Phosphatidylserine decarboxylase proenzyme, mitochondrial (PISD) in Bos taurus

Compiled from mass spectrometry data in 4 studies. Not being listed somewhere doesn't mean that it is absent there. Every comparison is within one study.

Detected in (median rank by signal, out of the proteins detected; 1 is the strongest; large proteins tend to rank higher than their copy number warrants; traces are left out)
embryo	rank 820 of 1700 (1 study)
sperm	rank 1100 of 2100 (2 studies, 980 to 1200)
4-6 cell embryo	rank 960 of 1600 (1 study)